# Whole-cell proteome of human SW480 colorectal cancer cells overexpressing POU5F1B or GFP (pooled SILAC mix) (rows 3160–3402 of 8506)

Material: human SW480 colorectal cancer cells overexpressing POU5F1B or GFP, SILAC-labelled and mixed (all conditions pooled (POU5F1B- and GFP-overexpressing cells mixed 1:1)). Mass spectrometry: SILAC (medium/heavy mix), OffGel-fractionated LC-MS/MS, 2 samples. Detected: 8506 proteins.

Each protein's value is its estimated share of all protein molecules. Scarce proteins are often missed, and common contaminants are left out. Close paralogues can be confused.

3160. JMJD6; 37 ppm
3161. RAD23A; 37 ppm
3162. FAM133B/FAM133A; 37 ppm
3163. COMMD10; 37 ppm
3164. QSOX2; 37 ppm
3165. PARP4; 37 ppm
3166. CFDP1; 37 ppm
3167. TARBP2; 37 ppm
3168. GBF1; 37 ppm
3169. SNX17; 37 ppm
3170. TRIP12; 37 ppm
3171. BCS1L; 37 ppm
3172. CMTR1; 37 ppm
3173. RHOT2; 36 ppm
3174. RIOX2; 36 ppm
3175. DDI2; 36 ppm
3176. TRIM56; 36 ppm
3177. CARD19; 36 ppm
3178. RETREG3; 36 ppm
3179. SLC43A1; 36 ppm
3180. GNG4; 36 ppm
3181. GOLGA2; 36 ppm
3182. ABRAXAS2; 36 ppm
3183. MIF4GD; 36 ppm
3184. HMCES; 36 ppm
3185. FAM111B; 36 ppm
3186. GINS2; 36 ppm
3187. AHCTF1; 36 ppm
3188. RBMS1; 36 ppm
3189. MFF; 36 ppm
3190. SCO1; 36 ppm
3191. SMG9; 36 ppm
3192. BLOC1S6; 36 ppm
3193. CBL; 36 ppm
3194. GINS3; 36 ppm
3195. SLC30A1; 36 ppm
3196. AP1S2; 36 ppm
3197. ALDOC; 36 ppm
3198. GAMT; 36 ppm
3199. INTS11; 36 ppm
3200. RNF113A; 36 ppm
3201. MAP1S; 36 ppm
3202. ARV1; 36 ppm
3203. LIG3; 36 ppm
3204. VKORC1L1; 36 ppm
3205. PI4K2A; 36 ppm
3206. NCK1; 36 ppm
3207. CIP2A; 36 ppm
3208. GPAA1; 36 ppm
3209. METTL2B/METTL2A; 36 ppm
3210. CPSF1; 36 ppm
3211. PITHD1; 36 ppm
3212. KDM3B; 36 ppm
3213. DUSP23; 36 ppm
3214. MAVS; 36 ppm
3215. RNF2; 36 ppm
3216. IRF2BP1; 36 ppm
3217. PTRH1; 36 ppm
3218. FERMT1; 36 ppm
3219. KATNA1; 36 ppm
3220. STAT2; 36 ppm
3221. LIMK2; 36 ppm
3222. UAP1; 36 ppm
3223. BRD2; 36 ppm
3224. NOL12; 36 ppm
3225. SPATS2; 35 ppm
3226. SLC12A4; 35 ppm
3227. SKIC2; 35 ppm
3228. MFAP1; 35 ppm
3229. DHX8; 35 ppm
3230. ANO10; 35 ppm
3231. GAA; 35 ppm
3232. RTF2; 35 ppm
3233. IFRD1; 35 ppm
3234. UNC13D; 35 ppm
3235. WDHD1; 35 ppm
3236. HBS1L; 35 ppm
3237. ZRANB2; 35 ppm
3238. LAS1L; 35 ppm
3239. GATAD2A; 35 ppm
3240. CDK8; 35 ppm
3241. NFATC2IP; 35 ppm
3242. RAB11FIP1; 35 ppm
3243. VPS37C; 35 ppm
3244. CAAP1; 35 ppm
3245. PPIL1; 35 ppm
3246. BCL10; 35 ppm
3247. SORT1; 35 ppm
3248. PPM1H; 35 ppm
3249. CSK; 35 ppm
3250. TTK; 35 ppm
3251. SLC4A1AP; 35 ppm
3252. TOP2B; 35 ppm
3253. IMUP; 35 ppm
3254. NCS1; 35 ppm
3255. DBT; 35 ppm
3256. EML2; 35 ppm
3257. ZNF185; 35 ppm
3258. DDX10; 35 ppm
3259. GOLGA4; 35 ppm
3260. NCSTN; 35 ppm
3261. MYO6; 35 ppm
3262. CC2D1A; 35 ppm
3263. CXorf38; 35 ppm
3264. TPBG; 35 ppm
3265. HPF1; 35 ppm
3266. LLGL1; 35 ppm
3267. CDCA8; 34 ppm
3268. CRAT; 34 ppm
3269. DGKQ; 34 ppm
3270. CDKN2AIP; 34 ppm
3271. TRIM33; 34 ppm
3272. FBXO7; 34 ppm
3273. LIG1; 34 ppm
3274. CCDC90B; 34 ppm
3275. RACGAP1; 34 ppm
3276. FAR1; 34 ppm
3277. YIPF4; 34 ppm
3278. UPF3B; 34 ppm
3279. AGO2; 34 ppm
3280. LGMN; 34 ppm
3281. PTPN6; 34 ppm
3282. C2orf49; 34 ppm
3283. DVL2; 34 ppm
3284. PRKD2; 34 ppm
3285. GUK1; 34 ppm
3286. PURB; 34 ppm
3287. CRMP1; 34 ppm
3288. PPFIA1; 34 ppm
3289. MYADM; 34 ppm
3290. NUDT2; 34 ppm
3291. URB1; 34 ppm
3292. TIMP1; 34 ppm
3293. PKN1; 34 ppm
3294. QTRT1; 34 ppm
3295. CYP20A1; 34 ppm
3296. TNPO2; 34 ppm
3297. FAM83H; 34 ppm
3298. ITPR3; 34 ppm
3299. STAT5B; 34 ppm
3300. ZCCHC8; 34 ppm
3301. IFRD2; 34 ppm
3302. TRPV2; 34 ppm
3303. KIF20A; 34 ppm
3304. PDE6D; 34 ppm
3305. RBBP5; 34 ppm
3306. ALAS1; 33 ppm
3307. ITPKA; 33 ppm
3308. SMAD3; 33 ppm
3309. SLC27A2; 33 ppm
3310. DHX16; 33 ppm
3311. DESI1; 33 ppm
3312. CETN2; 33 ppm
3313. PPM1A; 33 ppm
3314. ESF1; 33 ppm
3315. TIMMDC1; 33 ppm
3316. PDZD11; 33 ppm
3317. DPY19L1; 33 ppm
3318. UNC119B; 33 ppm
3319. UBE2R2; 33 ppm
3320. GTF3C3; 33 ppm
3321. CFAP298; 33 ppm
3322. ATG4B; 33 ppm
3323. SLTM; 33 ppm
3324. CEP55; 33 ppm
3325. ARIH2; 33 ppm
3326. VPS4B; 33 ppm
3327. TAB1; 33 ppm
3328. MRPS18A; 33 ppm
3329. SLC38A2; 33 ppm
3330. INPP1; 33 ppm
3331. AFG2A; 33 ppm
3332. RNASET2; 33 ppm
3333. ZBTB8OS; 33 ppm
3334. TELO2; 33 ppm
3335. ZC3H11A; 33 ppm
3336. ACTR10; 33 ppm
3337. EXOC2; 33 ppm
3338. ZMYM2; 33 ppm
3339. IGFBP7; 33 ppm
3340. WASH3P/WASH2P/WASH6P/…; 33 ppm
3341. VPS36; 33 ppm
3342. KIFC1; 33 ppm
3343. ERC1; 33 ppm
3344. TBC1D13; 33 ppm
3345. ATP2B1; 33 ppm
3346. CBR3; 33 ppm
3347. GNAQ; 33 ppm
3348. ZC3H14; 33 ppm
3349. SLC41A3; 33 ppm
3350. ELP3; 32 ppm
3351. CBS; 32 ppm
3352. COG4; 32 ppm
3353. CEP131; 32 ppm
3354. TMPPE; 32 ppm
3355. PFKFB2; 32 ppm
3356. FGFR1OP2; 32 ppm
3357. ATG7; 32 ppm
3358. SMARCD1; 32 ppm
3359. ARFIP2; 32 ppm
3360. DDX31; 32 ppm
3361. GTF3C1; 32 ppm
3362. MRFAP1; 32 ppm
3363. SMYD5; 32 ppm
3364. PNKP; 32 ppm
3365. EPS15L1; 32 ppm
3366. BLOC1S1; 32 ppm
3367. LAD1; 32 ppm
3368. SNX27; 32 ppm
3369. MCAT; 32 ppm
3370. FAM114A2; 32 ppm
3371. TNKS1BP1; 32 ppm
3372. ACAD8; 32 ppm
3373. FANCI; 32 ppm
3374. RFT1; 32 ppm
3375. GSDMD; 32 ppm
3376. SPG21; 32 ppm
3377. RIOX1; 32 ppm
3378. GAK; 32 ppm
3379. MVB12A; 32 ppm
3380. DNAJC1; 32 ppm
3381. ASPSCR1; 32 ppm
3382. GOPC; 32 ppm
3383. PIP4K2A; 32 ppm
3384. MRGBP; 32 ppm
3385. ATAD2; 32 ppm
3386. PAK1IP1; 32 ppm
3387. FAM83D; 32 ppm
3388. PIK3C2A; 32 ppm
3389. CAST; 32 ppm
3390. EDC3; 32 ppm
3391. UTP3; 32 ppm
3392. TERF2; 32 ppm
3393. MT-ND1; 32 ppm
3394. MACF1; 32 ppm
3395. NADK2; 32 ppm
3396. IRAK1; 32 ppm
3397. AKAP8L; 32 ppm
3398. CLASP1; 32 ppm
3399. ZNF428; 32 ppm
3400. RING1; 32 ppm
3401. GCDH; 32 ppm
3402. ZDHHC5; 32 ppm